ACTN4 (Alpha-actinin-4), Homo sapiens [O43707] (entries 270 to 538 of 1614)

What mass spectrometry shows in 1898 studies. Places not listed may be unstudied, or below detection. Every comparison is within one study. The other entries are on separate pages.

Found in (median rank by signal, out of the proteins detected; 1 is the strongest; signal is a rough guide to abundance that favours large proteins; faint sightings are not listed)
- MCF7 cells — no. 46 of 4100 (38 studies, middle half 25 to 190)
- HFFF-TERT fibroblasts (Homo sapiens with Human betaherpesvirus 5) — no. 62 of 7000 (2 studies, 49 to 74)
- PC-3 cells — no. 53 of 5200 (11 studies, middle half 16 to 76)
- ileal surface epithelium — no. 24 of 1100 (1 study)
- esophageal epithelium — no. 37 of 2500 (1 study)
- breast cell lines — no. 36 of 2300 (1 study)
- colon mucosa — no. 46 of 3700 (4 studies, 25 to 50)
- stem cell-derived cerebral organoids — no. 56 of 5600 (1 study)
- skin-derived mast cells — no. 48 of 4100 (1 study)
- epithelium overlying fibroblastic foci — no. 38 of 2500 (1 study)
- BeWo b30 cells — no. 48 of 4000 (1 study)
- HFE cells — no. 31 of 1700 (1 study)
- placental villi (Homo sapiens with Zika virus) — no. 43 of 3200 (1 study)
- HFF-1 cells — no. 52 of 4700 (4 studies, 12 to 130)
- bone marrow mesenchymal stem cells — no. 48 of 4000 (3 studies, 30 to 150)
- umbilical artery — no. 17 of 500 (1 study)
- BJ fibroblasts — no. 38 of 2500 (1 study)
- 3D intestinal model — no. 25 of 1100 (1 study)
- epithelial cells — no. 41 of 2900 (1 study)
- PNT1A cells — no. 56 of 5300 (1 study)
- SUIT-2 cells — no. 39 of 2500 (1 study)
- A549-ACE2 cells (Homo sapiens with Severe acute respiratory syndrome coronavirus 2) — no. 59 of 5700 (3 studies, 35 to 64)
- lymphoblastoid cells — no. 47 of 3600 (2 studies, 44 to 50)
- urothelial cells — no. 68 of 7500 (1 study)
- pancreatic stellate cells — no. 40 of 2600 (2 studies, 11 to 70)
- cancer cell lines — no. 66 of 6900 (2 studies, 32 to 100)
- jejunal enteroids — no. 65 of 6700 (1 study)
- H1944 cells — no. 41 of 2700 (1 study)
- endometrium — no. 50 of 4000 (1 study)
- urothelial cells (Homo sapiens with BK polyomavirus) — no. 69 of 7500 (1 study)
- 3D intestinal model (Homo sapiens with Entamoeba histolytica) — no. 28 of 1200 (1 study)
- DKFZ-BT40 cells — no. 60 of 5600 (1 study)
- SF188 cells — no. 42 of 2800 (1 study)
- SNU-423 cells — no. 65 of 6600 (1 study)
- neutrophils — no. 43 of 2900 (5 studies, 36 to 96)
- NUGC cells — no. 38 of 2200 (1 study)
- myoblasts — no. 42 of 2700 (2 studies, 19 to 64)
- Expi293F cells — no. 47 of 3400 (1 study)
- Huh-7 Lunet cells — no. 42 of 2700 (1 study)
- pancreatic tumor stroma — no. 36 of 1900 (1 study)
- BT12 cells — no. 40 of 2400 (1 study)
- MKN cells — no. 39 of 2200 (1 study)
- adrenal medulla — no. 41 of 2400 (1 study)
- A549-ACE2 cells (Homo sapiens with Severe acute respiratory syndrome-related coronavirus) — no. 63 of 5700 (1 study)
- melanoma — no. 72 of 7300 (3 studies, 55 to 330)
- oocytes — no. 37 of 1900 (1 study)
- peripheral blood AML blasts — no. 63 of 5500 (1 study)
- GSC456 glioblastoma stem cells — no. 71 of 7000 (1 study)
- Huh7 cells (Homo sapiens with Severe acute respiratory syndrome coronavirus 2) — no. 66 of 5900 (2 studies, 23 to 110)
- intestinal organoid monolayers (Homo sapiens with microbial community) — no. 68 of 6300 (1 study)
- UM-UC-3 cells — no. 56 of 4100 (2 studies, 53 to 58)
- myospheres — no. 43 of 2500 (1 study)
- paraganglioma — no. 51 of 3500 (1 study)
- PEO1 cells — no. 69 of 6300 (1 study)
- iPSC-derived cardiac cells — no. 73 of 6800 (1 study)
- ReN-derived astrocytes — no. 43 of 2300 (1 study)
- right atrial appendage — no. 56 of 3900 (1 study)
- A431/CCKBR cells — no. 53 of 3500 (1 study)
- RC-K8 cells — no. 79 of 7800 (1 study)
- MKL-1 cells (Homo sapiens with Merkel cell polyomavirus) — no. 56 of 3900 (1 study)
- pancreatic cancer cells — no. 71 of 6300 (3 studies, 5 to 830)
- kidney — no. 47 of 2700 (10 studies, middle half 23 to 90)
- lentoid bodies — no. 84 of 8700 (1 study)
- HT-1080 cells — no. 64 of 5000 (5 studies, 13 to 120)
- differentiated neural progenitor cells — no. 70 of 5900 (1 study)
- COR-L24 cells — no. 84 of 8500 (1 study)
- adipose-derived stem cells — no. 51 of 3100 (1 study)
- adrenal gland — no. 74 of 6300 (3 studies, 52 to 96)
- Calu-3 cells — no. 81 of 7400 (2 studies, 60 to 100)
- H441 cells — no. 82 of 7600 (3 studies, 81 to 140)
- RD cells — no. 83 of 7700 (2 studies, 31 to 140)
- coronary artery smooth muscle cells — no. 57 of 3600 (2 studies, 54 to 60)
- induced regulatory T cells — no. 56 of 3500 (1 study)
- EBC-1 cells — no. 68 of 5000 (2 studies, 20 to 120)
- bone marrow mesenchymal progenitor cells — no. 57 of 3500 (1 study)
- hTERT-BJ-5ta fibroblasts — no. 47 of 2300 (1 study)
- valve interstitial cells — no. 85 of 7600 (1 study)
- Ewing sarcoma xenograft tumors (Homo sapiens with Mus musculus) — no. 73 of 5600 (1 study)
- Huh7 cells — no. 80 of 6500 (14 studies, middle half 49 to 180)
- CD8+ T cell clones — no. 53 of 2800 (1 study)
- pleura — no. 74 of 5500 (1 study)
- Caco-2 cells — no. 67 of 4500 (7 studies, 13 to 140)
- BEAS-2B cells — no. 50 of 2500 (3 studies, 37 to 210)
- colon goblet cells — no. 82 of 6800 (1 study)
- LNCaP AI cells — no. 82 of 6700 (1 study)
- HCC38 cells — no. 31 of 960 (1 study)
- SUM159PT cells — no. 75 of 5600 (6 studies, 16 to 180)
- upper respiratory tract swabs (Homo sapiens with Severe acute respiratory syndrome coronavirus 2) — no. 35 of 1200 (1 study)
- regulatory T cells — no. 56 of 3100 (1 study)
- Flp-In T-REx 293 cells — no. 92 of 8300 (1 study)
- CD34+ bone marrow cells — no. 65 of 4100 (1 study)
- lung — no. 54 of 2900 (10 studies, middle half 44 to 73)
- trophectoderm stem cells — no. 56 of 3000 (1 study)
- MDA-MB-415 cells — no. 65 of 4000 (1 study)
- carotid atherosclerotic plaque — no. 56 of 3000 (2 studies, 15 to 98)
- ascending colon — no. 49 of 2300 (1 study)
- SNU-475 cells — no. 33 of 1000 (1 study)
- T2 cells — no. 71 of 4700 (1 study)
- HUVEC-CS cells — no. 80 of 5900 (1 study)
- femoral artery — no. 63 of 3600 (1 study)
- epidermis — no. 45 of 1900 (5 studies, 32 to 99)
- intestinal organoids — no. 36 of 1200 (2 studies, 15 to 57)
- SD-1 cells — no. 79 of 5700 (1 study)
- epidermal keratinocytes — no. 57 of 2900 (3 studies, 50 to 190)
- H226 cells — no. 59 of 3100 (1 study)
- A673 cells — no. 81 of 5900 (2 studies, 58 to 100)
- pancreatic islets — no. 72 of 4700 (3 studies, 20 to 110)
- MIA PaCa-2 cells — no. 74 of 5000 (10 studies, middle half 36 to 240)
- fibroblasts — no. 80 of 5700 (6 studies, 12 to 220)
- OE33 cells — no. 72 of 4600 (2 studies, 34 to 110)
- RH36 cells — no. 70 of 4300 (1 study)
- MFM223 and MDA-MB-231 cells — no. 90 of 6900 (1 study)
- HCC1937 cells — no. 69 of 4100 (1 study)
- MDA-MB-436 cells — no. 44 of 1600 (1 study)
- PeTa cells — no. 66 of 3700 (1 study)
- menstrual blood-derived mesenchymal stem cells — no. 39 of 1300 (1 study)
- oral squamous cell carcinoma tissue — no. 45 of 1700 (1 study)
- KM12C cells — no. 90 of 6800 (1 study)
- colon — no. 66 of 3500 (10 studies, middle half 36 to 140)
- BLM cells — no. 97 of 7700 (1 study)
- ME-1 cells — no. 84 of 5800 (1 study)
- exocrine pancreas parenchyma — no. 55 of 2500 (1 study)
- anterior lens capsule — no. 82 of 5500 (1 study)
- bone marrow stromal cells — no. 59 of 2800 (2 studies, 21 to 97)
- dermal fibroblasts — no. 82 of 5300 (10 studies, middle half 48 to 110)
- granulosa cells — no. 71 of 4000 (4 studies, 49 to 180)
- CD34+ hematopoietic stem/progenitor cells — no. 94 of 7000 (1 study)
- QH cells — no. 67 of 3500 (1 study)
- liver microtissues — no. 41 of 1300 (1 study)
- pancreatic β-like cell spheroids — no. 55 of 2400 (1 study)
- H1792 cells — no. 61 of 2900 (1 study)
- myotubes — no. 57 of 2500 (3 studies, 55 to 200)
- Huh7 cells (Homo sapiens with MERS coronavirus) — no. 94 of 6900 (1 study)
- CD8+ T cells — no. 52 of 2100 (5 studies, 19 to 210)
- head and neck squamous cell carcinoma tumor — no. 110 of 9200 (1 study)
- esophagus — no. 60 of 2800 (6 studies, 23 to 150)
- cardiac fibroblasts — no. 66 of 3200 (2 studies, 27 to 100)
- Burkitt lymphoma tumor — no. 81 of 4900 (1 study)
- olfactory neuroepithelial cells — no. 63 of 2900 (1 study)
- KM12 cells — no. 86 of 5500 (2 studies, 35 to 140)
- HL-60 cells — no. 79 of 4600 (6 studies, 29 to 600)
- SK-MEL-239 cells — no. 80 of 4700 (1 study)
- peripheral blood leukemia cells — no. 88 of 5600 (3 studies, 63 to 120)
- honeycomb cyst airway — no. 70 of 3500 (1 study)
- HFE145 cells — no. 58 of 2400 (1 study)
- low-density neutrophils — no. 68 of 3200 (1 study)
- PSN1 cells — no. 110 of 8900 (1 study)
- synovial membrane — no. 100 of 7000 (1 study)
- ocular surface — no. 48 of 1600 (1 study)
- MCF7-TR cells — no. 43 of 1300 (1 study)
- SIG-M5 cells — no. 92 of 5800 (1 study)
- MEG-01 cells — no. 100 of 7300 (2 studies, 96 to 110)
- HT-29 cells — no. 100 of 7100 (6 studies, 13 to 240)
- peripheral blood mononuclear cells — no. 94 of 5900 (5 studies, 20 to 460)
- H1975 cells — no. 67 of 3000 (1 study)
- intrahepatic cholangiocarcinoma cell lines — no. 63 of 2700 (1 study)
- LX-2 cells — no. 100 of 7300 (2 studies, 93 to 120)
- KG-1 cells — no. 95 of 6000 (1 study)
- SeAx cells — no. 73 of 3500 (1 study)
- 786-O cells — no. 50 of 1600 (3 studies, 29 to 140)
- LN-18 cells — no. 59 of 2300 (1 study)
- testicular peritubular cells — no. 63 of 2600 (2 studies, 49 to 77)
- chorionic villi — no. 42 of 1100 (2 studies, 16 to 69)
- KM12SM cells — no. 100 of 6700 (1 study)
- thoracic aorta — no. 110 of 6800 (1 study)
- WaGa cells (Homo sapiens with Merkel cell polyomavirus) — no. 84 of 4200 (1 study)
- HaCaT cells — no. 62 of 2300 (10 studies, middle half 43 to 170)
- DKFZ-BT66 cells — no. 99 of 5700 (1 study)
- OVCAR-8 cells — no. 100 of 6000 (3 studies, 26 to 220)
- U-87 MG cells — no. 94 of 5200 (4 studies, 15 to 280)
- memory T cells — no. 98 of 5500 (1 study)
- exocrine pancreas — no. 100 of 5800 (2 studies, 73 to 130)
- CD3+ T cells — no. 74 of 3100 (1 study)
- THP-1 cells — no. 88 of 4400 (20 studies, middle half 46 to 170)
- skeletal muscle myotubes — no. 78 of 3400 (2 studies, 21 to 140)
- U2OS cells — no. 94 of 5000 (19 studies, middle half 40 to 270)
- HEK293T cells (Homo sapiens with Severe acute respiratory syndrome coronavirus 2) — no. 98 of 5200 (1 study)
- placenta — no. 54 of 1600 (3 studies, 26 to 130)
- uterine fluid — no. 67 of 2400 (1 study)
- liver spheroids — no. 83 of 3700 (2 studies, 46 to 120)
- H4 neuroglioma cells — no. 81 of 3500 (1 study)
- HBLAK cells — no. 68 of 2400 (1 study)
- RKO cells — no. 100 of 5200 (9 studies, middle half 67 to 130)
- prostate tumor xenograft — no. 54 of 1500 (1 study)
- TT cells — no. 130 of 8100 (1 study)
- HGEK-16 gingival keratinocytes (Homo sapiens with Aggregatibacter actinomycetemcomitans) — no. 81 of 3300 (1 study)
- breast tumor — no. 80 of 3200 (9 studies, middle half 60 to 230)
- SK-MEL-147 cells — no. 130 of 8000 (1 study)
- HCC827 cells — no. 96 of 4500 (2 studies, 38 to 150)
- cerebral thrombus — no. 33 of 530 (1 study)
- Caki-1 cells — no. 60 of 1700 (2 studies, 55 to 64)
- amnion — no. 66 of 2100 (1 study)
- cartilage chondrocytes — no. 80 of 3100 (1 study)
- urinary bladder — no. 80 of 3100 (2 studies, 28 to 130)
- embryoid bodies — no. 120 of 7200 (1 study)
- skin — no. 61 of 1800 (15 studies, middle half 46 to 120)
- hepatocyte-like cells — no. 83 of 3300 (1 study)
- carotid artery — no. 51 of 1200 (2 studies, 19 to 83)
- kidney cortex — no. 82 of 3100 (3 studies, 17 to 94)
- MDA-MB-231-LM2 cells — no. 110 of 5600 (1 study)
- synovial fibroblasts — no. 69 of 2200 (3 studies, 58 to 81)
- terminal ileum — no. 58 of 1500 (1 study)
- mesenchymal stem cells — no. 100 of 4800 (4 studies, 36 to 400)
- SGBS preadipocytes — no. 76 of 2600 (1 study)
- T-REx-293 cells — no. 130 of 7100 (2 studies, 29 to 220)
- HGEK-16 gingival keratinocytes (Homo sapiens with Aggregatibacter aphrophilus) — no. 86 of 3300 (1 study)
- proximal colon — no. 59 of 1600 (1 study)
- H1299 cells — no. 130 of 7300 (3 studies, 100 to 210)
- MCF10A cells — no. 88 of 3400 (11 studies, middle half 65 to 140)
- SCC-25 cells — no. 86 of 3300 (1 study)
- HGEK-16 gingival keratinocytes (Homo sapiens with Aggregatibacter aphrophilus with Aggregatibacter actinomycetemcomitans) — no. 87 of 3300 (1 study)
- distal colon — no. 60 of 1600 (1 study)
- visceral adipose tissue — no. 72 of 2300 (3 studies, 30 to 160)
- Kasumi-1 cells — no. 100 of 4500 (3 studies, 67 to 750)
- AGS cells — no. 110 of 5300 (3 studies, 68 to 140)
- NCI-H1975 cells — no. 110 of 5500 (2 studies, 38 to 190)
- NCI-H660 cells — no. 150 of 9500 (1 study)
- air-liquid interface bronchial epithelial cultures (Homo sapiens with Rhinovirus C) — no. 68 of 1900 (1 study)
- platelets — no. 87 of 3100 (7 studies, 19 to 210)
- RD cells (Homo sapiens with Enterovirus A71) — no. 80 of 2600 (1 study)
- HepG2 cells — no. 120 of 5700 (22 studies, middle half 42 to 210)
- skin organoid epidermis — no. 130 of 7100 (1 study)
- jejunal mucosa — no. 130 of 6400 (1 study)
- AC16 cells — no. 130 of 6500 (2 studies, 21 to 230)
- stem cell-derived cardiomyocyte aggregates — no. 100 of 4000 (1 study)
- epiretinal membrane — no. 54 of 1200 (1 study)
- prostate tumor orthograft (Homo sapiens with Mus musculus) — no. 87 of 3000 (1 study)
- pancreas — no. 96 of 3600 (6 studies, 70 to 320)
- astrocytes — no. 100 of 4000 (3 studies, 23 to 230)
- SW1463 cells — no. 150 of 8600 (1 study)
- EA.hy926 cells — no. 140 of 7900 (2 studies, 110 to 170)
- BT40 cells — no. 110 of 4600 (1 study)
- DLD-1 cells — no. 100 of 3800 (9 studies, middle half 66 to 340)
- cartilage — no. 41 of 620 (1 study)
- HEK293 Flp-In cells — no. 150 of 8400 (1 study)
- brown adipocytes — no. 92 of 3100 (1 study)
- oral squamous cell carcinoma — no. 110 of 4600 (1 study)
- umbilical vein endothelial cells — no. 110 of 4100 (6 studies, 12 to 400)
- small airway — no. 86 of 2600 (1 study)
- endothelial colony forming cells — no. 150 of 8300 (1 study)
- HUVEC — no. 130 of 6000 (7 studies, 28 to 250)
- podocytes — no. 87 of 2700 (2 studies, 10 to 160)
- cerebral arteries — no. 35 of 430 (1 study)
- U-937 cells — no. 120 of 4900 (7 studies, 29 to 490)
- HMEC-1 cells — no. 99 of 3300 (1 study)
- dermis — no. 82 of 2300 (3 studies, 55 to 160)
- leukemic stem/progenitor cells — no. 150 of 7800 (1 study)
- LNCaP cells — no. 120 of 5000 (8 studies, middle half 70 to 200)
- dermal microvascular endothelial cells — no. 140 of 6700 (2 studies, 24 to 260)
- HMC3 cells — no. 160 of 8200 (1 study)
- ChiPS4 cells — no. 110 of 3900 (1 study)
- HGEK-16 gingival keratinocytes — no. 99 of 3100 (1 study)
- jejunal enterocytes — no. 140 of 6200 (1 study)
- hCMEC/D3 cells — no. 130 of 5500 (2 studies, 17 to 250)
- aortic endothelial cells — no. 140 of 6100 (2 studies, 26 to 260)
- vagina (microbial community with Homo sapiens) — no. 41 of 520 (1 study)
- mitral valve — no. 78 of 1900 (2 studies, 26 to 130)
- sputum — no. 68 of 1400 (4 studies, 39 to 100)
- Merkel cell carcinoma xenograft tumor (Homo sapiens with Mus musculus) — no. 190 of 11000 (1 study)
- BT-474 cells — no. 140 of 5800 (4 studies, 16 to 180)
- anus — no. 92 of 2600 (1 study)
- trophectoderm-like cells — no. 170 of 8600 (1 study)
- brain microvascular endothelial cells — no. 130 of 4900 (5 studies, 28 to 160)
- SEM cells — no. 170 of 8100 (1 study)
- LPS141 cells — no. 150 of 6600 (1 study)
- MelJuSo cells — no. 130 of 5000 (2 studies, 16 to 250)
- vertebra — no. 140 of 5700 (1 study)
- PC-3 and PC-3M cells — no. 95 of 2600 (1 study)
- maternal-fetal contact region — no. 65 of 1200 (1 study)